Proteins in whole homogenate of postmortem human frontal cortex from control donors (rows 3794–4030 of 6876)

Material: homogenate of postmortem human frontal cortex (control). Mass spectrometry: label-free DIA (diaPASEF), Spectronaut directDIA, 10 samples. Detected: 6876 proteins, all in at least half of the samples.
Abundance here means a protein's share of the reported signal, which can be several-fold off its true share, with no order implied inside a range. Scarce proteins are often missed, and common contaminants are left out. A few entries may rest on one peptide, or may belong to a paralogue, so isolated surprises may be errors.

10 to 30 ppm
- ABCB6
- ABCF1
- ABHD16A
- ACAD10
- ACOT11
- ACSL1
- AGPAT1
- AGPAT3
- AGR2
- AJM1
- AMACR
- ARHGAP21
- AS3MT
- ASAP2
- ATG5
- ATP12A
- AZU1
- B2M
- BOLA3
- BSCL2
- C12orf57
- C3orf33
- C9orf72
- CA3
- CA7
- CABLES1
- CABLES2
- CAMLG
- CAMSAP1
- CD38
- CELF3
- CELF4
- CETN2
- CHD4
- CLVS1
- CNDP1
- COA3
- COA5
- CPNE9
- CROT
- CSPG5
- DDOST
- DDX4
- DDX42
- DGKB
- DHTKD1
- DOCK9
- DPM1
- DTYMK
- ECM1
- EIF4E2
- EML6
- EPG5
- ERAP1
- EXOSC1
- F12
- FAF2
- FAM241B
- FAM91A1
- FBXL20
- FBXO6
- FCSK
- FIP1L1
- FTO
- GALC
- GALT
- GDPD1
- GDPGP1
- GGT7
- GLA
- GLRX3
- GLRX5
- GOLGA7
- GTF2A2
- HAL
- HDAC1
- HDAC11
- HECTD3
- HLCS
- HNRNPF
- HSPG2
- HTT
- HYI
- IDE
- IGKV2D-24/IGKV2-24
- IGLV3-25
- IL6ST
- IREB2
- ISCA2
- ITGA7
- KCNMA1
- KCTD2
- KIFBP
- KLK6
- L2HGDH
- L3HYPDH
- LAMA5
- LCN2
- LENG1
- LIMCH1
- LIPT2
- LPP
- LRRC20
- LSS
- LXN
- MAGED2
- MAGI3
- MAP4K3
- MAPK12
- MAST1
- MCCC1
- MEMO1
- METTL9
- MGMT
- MICOS13
- MICU3
- MINDY1
- MPO
- MRPL10
- MRPS18A
- MRPS9
- MTCH2
- MTHFS
- MTX1
- MVB12A
- MYO1C
- NAGA
- NAT8L
- NDUFAF7
- NDUFB3
- NDUFB7
- NHEJ1
- NKRF
- NMNAT3
- NRXN2
- NTNG2
- NUAK1
- NUP133
- NUP214
- NUP58
- ODR4
- OLFM2
- PCK2
- PEX11B
- PKIA
- PKN2
- PLCH2
- PMM2
- PNPLA6
- POLR2B
- PPIG
- PPIP5K1
- PPP1R12C
- PPP1R14C
- PPP6R3
- PRMT3
- PSD
- PSD2
- PSMG2
- PTPRN
- RAB33A
- RAB37
- RADIL
- RAPH1
- RASA2
- RASAL2
- RCAN2
- REEP1
- RER1
- RFK
- RIOX2
- RNASET2
- RNF141
- RNF25
- SAMD14
- SCAF1
- SCAF4
- SCAMP4
- SCPEP1
- SCRN2
- SEC23B
- SEC24A
- SEZ6L2
- SH3PXD2A
- SHISA7
- SHMT1
- SIK3
- SLC15A2
- SLC27A4
- SLC2A13
- SLC30A1
- SLC30A9
- SMARCD1
- SMG6
- SNAP29
- SNX15
- SORCS3
- SOWAHB
- SPAG7
- SRA1
- SRP19
- SST
- STAMBP
- SV2C
- TBC1D9B
- TECR
- TGFBRAP1
- THBS1
- THTPA
- TINAGL1
- TMEM167A
- TMEM192
- TMEM205
- TMEM263
- TMEM9B
- TOMM34
- TRAF2
- TRIM25
- TRIM46
- TRIM65
- TSR2
- TSTD1
- TTC9B
- TTYH3
- TXLNG
- TXNDC12
- UBE2F
- UBTF
- USP47
- VPS18
- VPS33B
- VSTM2L
- VTI1B
- XKR4
- YME1L1
- YTHDC1
- ZYG11B